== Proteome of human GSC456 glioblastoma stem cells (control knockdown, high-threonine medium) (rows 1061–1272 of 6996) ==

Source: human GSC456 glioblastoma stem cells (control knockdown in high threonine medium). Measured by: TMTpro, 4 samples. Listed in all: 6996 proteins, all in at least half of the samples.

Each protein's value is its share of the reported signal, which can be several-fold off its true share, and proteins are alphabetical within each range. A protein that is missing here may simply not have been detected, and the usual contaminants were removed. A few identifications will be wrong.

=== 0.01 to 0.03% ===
L-aminoadipate-semialdehyde dehydrogenase-phosphopantetheinyl transferase (AASDHPPT); ATP-binding cassette sub-family F member 3 (ABCF3); Active breakpoint cluster region-related protein (ABR); Acyl-Coenzyme A dehydrogenase, C-4 to C-12 straight chain, isoform CRA_a (ACADM); Actin-related protein 2 (ACTR2); Acylglycerol kinase, mitochondrial (AGK); Protein AHNAK2 (AHNAK2); Ankyrin-2 (ANK2); AP-1 complex subunit mu-1 (AP1M1); DCC-interacting protein 13-alpha (APPL1); Arfaptin-1 (ARFIP1); Rho GTPase-activating protein 12 (ARHGAP12); Rho GTPase-activating protein 5 (ARHGAP5); Actin-related protein 2/3 complex subunit 2 (ARPC2); Arginyl-tRNA--protein transferase 1 (ATE1); Ubiquitin-like-conjugating enzyme ATG3 (ATG3); V-type proton ATPase subunit B, brain isoform (ATP6V1B2); V-type proton ATPase subunit C 1 (ATP6V1C1); BRCA2 and CDKN1A-interacting protein (BCCIP); Biorientation of chromosomes in cell division protein 1-like 1 (BOD1L1).
BRO1 domain-containing protein BROX (BROX); Caprin-1 (CAPRIN1); Histone-arginine methyltransferase CARM1 (CARM1); Coiled-coil domain-containing protein 93 (CCDC93); Parafibromin (CDC73); CDK5 regulatory subunit-associated protein 3 (CDK5RAP3); Protein CDV3 homolog (CDV3); Ceramide transfer protein (CERT1); Calcium homeostasis endoplasmic reticulum protein (CHERP); CLIP-associating protein 2 (CLASP2); CAP-Gly domain-containing linker protein 1 (CLIP1); Carboxymethylenebutenolidase homolog (CMBL); UMP-CMP kinase (CMPK1); COP9 signalosome complex subunit 3 (COPS3); COP9 signalosome complex subunit 4 (COPS4); Cleavage and polyadenylation specificity factor subunit 1 (CPSF1); Cysteine-rich protein 2 (CRIP2); Crooked neck-like protein 1 (CRNKL1); Cysteine and glycine-rich protein 1 (CSRP1); Cleavage stimulation factor subunit 3 (CSTF3).
CTP synthase 1 (CTPS1); NADH-cytochrome b5 reductase 3 (CYB5R3); Small ribosomal subunit protein mS29 (DAP3); Acyl-CoA-binding protein (DBI); Probable ATP-dependent RNA helicase DDX20 (DDX20); ATP-dependent RNA helicase DDX24 (DDX24); Exosome complex exonuclease RRP44 (DIS3); DNA (cytosine-5)-methyltransferase 1 (DNMT1); Dolichol-phosphate mannosyltransferase subunit 1 (DPM1); Delta(3,5)-Delta(2,4)-dienoyl-CoA isomerase, mitochondrial (ECH1); Selenocysteine-specific elongation factor (EEFSEC); Eukaryotic translation initiation factor 3 subunit H (EIF3H); Eukaryotic translation initiation factor 4E (EIF4E); ELAV-like protein 1 (ELAVL1); Elongin-B (ELOB); ER membrane protein complex subunit 1 (EMC1); Gamma-enolase (ENO2); Epoxide hydrolase 1 (EPHX1); Endoplasmic reticulum aminopeptidase 1 (ERAP1); ELKS/Rab6-interacting/CAST family member 1 (ERC1).
S-formylglutathione hydrolase (ESD); Exocyst complex component 4 (EXOC4); Exosome complex component 10 (EXOSC10); Protein FAM50A (FAM50A); Protein FAM98B (FAM98B); NADPH:adrenodoxin oxidoreductase, mitochondrial (FDXR); Formin-like protein 2 (FMNL2); Forkhead box protein K1 (FOXK1); N-acetylgalactosaminyltransferase 7 (GALNT7); Rab GDP dissociation inhibitor alpha (GDI1); Gamma-glutamylcyclotransferase (GGCT); ARF GTPase-activating protein GIT1 (GIT1); Lactoylglutathione lyase (GLO1); Aspartate aminotransferase, cytoplasmic (GOT1); GRIP1-associated protein 1 (GRIPAP1); Transcription initiation factor IIE subunit beta (GTF2E2); General transcription factor IIF subunit 1 (GTF2F1); Glycogen [starch] synthase, muscle (GYS1); Cytoplasmic polyadenylation element-binding protein 1 (H3BNC9); Hepatoma-derived growth factor-related protein 2 (HDGFL2).
Haloacid dehalogenase-like hydrolase domain-containing 5 (HDHD5); Hepatocyte growth factor-regulated tyrosine kinase substrate (HGS); 3-hydroxyisobutyryl-CoA hydrolase, mitochondrial (HIBCH); Hexokinase-2 (HK2); Heme oxygenase 2 (HMOX2); Hydroxysteroid dehydrogenase-like protein 2 (HSDL2); Insulin-like growth factor 2 mRNA-binding protein 3 (IGF2BP3); Inositol 1,4,5-trisphosphate receptor type 1 (ITPR1); Lysine-specific demethylase 5C (KDM5C); Kynurenine--oxoglutarate transaminase 3 (KYAT3); Leucine--tRNA ligase, mitochondrial (LARS2); Cell growth-regulating nucleolar protein (LYAR); Mitotic spindle assembly checkpoint protein MAD1 (MAD1L1); Melanoma inhibitory activity protein 2 (MIA2); [F-actin]-monooxygenase MICAL3 (MICAL3); Mitochondrial intermediate peptidase (MIPEP); MMS19 nucleotide excision repair protein homolog (MMS19); C-type mannose receptor 2 (MRC2); Small ribosomal subunit protein mS23 (MRPS23); Small ribosomal subunit protein mS27 (MRPS27).
Microtubule cross-linking factor 2 (MTCL2); Diphosphomevalonate decarboxylase (MVD); Unconventional myosin-IXb (MYO9B); N-alpha-acetyltransferase 25, NatB auxiliary subunit (NAA25); Nucleosome assembly protein 1-like 4 (NAP1L4); NADH dehydrogenase [ubiquinone] 1 alpha subcomplex subunit 10, mitochondrial (NDUFA10); Ubiquitin-like protein NEDD8 (NEDD8); Serine/threonine-protein kinase Nek9 (NEK9); Na(+)/H(+) exchange regulatory cofactor NHE-RF1 (NHERF1); Protein Niban 2 (NIBAN2); Protein NipSnap homolog 1 (NIPSNAP1); Protein NipSnap homolog 2 (NIPSNAP2); NF-kappa-B-repressing factor (NKRF); 28S rRNA (cytosine(4447)-C(5))-methyltransferase (NOP2); NudC domain-containing protein 3 (NUDCD3); FMR1-interacting protein NUFIP2 (NUFIP2); Nuclear pore complex protein Nup107 (NUP107); Nuclear pore complex protein Nup155 (NUP155); Nuclear pore complex protein Nup88 (NUP88); 2'-5'-oligoadenylate synthase 3 (OAS3).
Inositol polyphosphate 5-phosphatase OCRL (OCRL); Prolyl 3-hydroxylase OGFOD1 (OGFOD1); UDP-N-acetylglucosamine--peptide N-acetylglucosaminyltransferase 110 kDa subunit (OGT); Oxysterol-binding protein 1 (OSBP); Oxysterol-binding protein-related protein 1 (OSBPL1A); Oxysterol-binding protein-related protein 8 (OSBPL8); Pericentriolar material 1 protein (PCM1); Sister chromatid cohesion protein PDS5 homolog B (PDS5B); Pescadillo homolog (PES1); Glucose 1,6-bisphosphate synthase (PGM2L1); Phosphoacetylglucosamine mutase (PGM3); Phytanoyl-CoA dioxygenase, peroxisomal (PHYH); Serine/threonine-protein kinase N1 (PKN1); Procollagen-lysine,2-oxoglutarate 5-dioxygenase 1 (PLOD1); Mitochondrial-processing peptidase subunit beta (PMPCB); Peptidyl-prolyl cis-trans isomerase-like 1 (PPIL1); Serine/threonine-protein phosphatase 2A catalytic subunit beta isoform (PPP2CB); Serine/threonine-protein phosphatase 2A 55 kDa regulatory subunit B alpha isoform (PPP2R2A); Serine/threonine-protein phosphatase 4 regulatory subunit 2 (PPP4R2); Prolyl endopeptidase (PREP).
Mitochondrial ribonuclease P catalytic subunit (PRORP); Serine/threonine-protein kinase PRP4 homolog (PRP4K); Pre-mRNA-processing factor 19 (PRPF19); U4/U6 small nuclear ribonucleoprotein Prp4 (PRPF4); Ribose-phosphate pyrophosphokinase 2 (PRPS2); Protein PRRC2A (PRRC2A); Prostaglandin E synthase 3 (PTGES3); Tyrosine-protein phosphatase non-receptor type 1 (PTPN1); Ras-related protein Rab-14 (RAB14); Ras-associated and pleckstrin homology domains-containing protein 1 (RAPH1); Pre-mRNA-splicing factor RBM22 (RBM22); Transforming protein RhoA (RHOA); Ribonuclease inhibitor (RNH1); Aminopeptidase B (RNPEP); RNA-binding protein RO60 (RO60); 60S ribosomal protein L11 (RPL11); Large ribosomal subunit protein eL14 (RPL14); Large ribosomal subunit protein eL24 (RPL24); Large ribosomal subunit protein eL28 (RPL28); Ribosomal protein L37 (RPL37).
Large ribosomal subunit protein eL43 (RPL37A); Small ribosomal subunit protein uS19 (RPS15); Small ribosomal subunit protein uS10 (RPS20); Small ribosomal subunit protein eS27 (RPS27); U3 small nucleolar RNA-interacting protein 2 (RRP9); RUN and FYVE domain-containing protein 1 (RUFY1); Sec1 family domain-containing protein 1 (SCFD1); SCY1-like protein 2 (SCYL2); 45 kDa calcium-binding protein (SDF4); Protein transport protein SEC23 (SEC23A); Protein transport protein Sec24C (SEC24C); Nucleoporin SEH1 (SEH1L); Splicing factor 1 (SF1); Adapter SH3BGRL (SH3BGRL); Protein Shroom2 (SHROOM2); S-phase kinase-associated protein 1 (SKP1); Electrogenic aspartate/glutamate antiporter SLC25A12, mitochondrial (SLC25A12); Signal recognition particle 14 kDa protein (SRP14); Signal recognition particle receptor subunit beta (SRPRB); Serine/arginine-rich splicing factor 4 (SRSF4).
Serine/arginine-rich splicing factor 7 (SRSF7); Double-stranded RNA-binding protein Staufen homolog 2 (STAU2); Syntaxin-binding protein 1 (STXBP1); Transcription elongation factor SPT5 (SUPT5H); Protein TFG (TFG); Transmembrane emp24 domain-containing protein 10 (TMED10); Transmembrane emp24 domain-containing protein 4 (TMED4); Transmembrane protein 43 (TMEM43); Mitochondrial import receptor subunit TOM34 (TOMM34); DNA topoisomerase 1 (TOP1); Tumor protein D54 (TPD52L2); Triple functional domain protein (TRIO); tRNA (adenine(58)-N(1))-methyltransferase non-catalytic subunit TRM6 (TRMT6); Thiosulfate sulfurtransferase (TST); Tetratricopeptide repeat protein 1 (TTC1); Tetratricopeptide repeat protein 28 (TTC28); Ubiquitin-conjugating enzyme E2 K (UBE2K); NEDD8-conjugating enzyme Ubc12 (UBE2M); Ubiquitin-protein ligase E3A (UBE3A); Ubiquitin carboxyl-terminal hydrolase isozyme L5 (UCHL5).
Ubiquitin carboxyl-terminal hydrolase 10 (USP10); Vesicle-associated membrane protein-associated protein A (VAPA); Deubiquitinating protein VCPIP1 (VCPIP1); Vacuolar protein sorting-associated protein 4B (VPS4B); WASH complex subunit 5 (WASHC5); pre-mRNA 3' end processing protein WDR33 (WDR33); WD repeat-containing protein 44 (WDR44); ATPase WRNIP1 (WRNIP1); Xaa-Pro aminopeptidase 1 (XPNPEP1); Tyrosine--tRNA ligase, mitochondrial (YARS2); YTH domain-containing family protein 3 (YTHDF3); Zinc finger CCCH-type antiviral protein 1 (ZC3HAV1).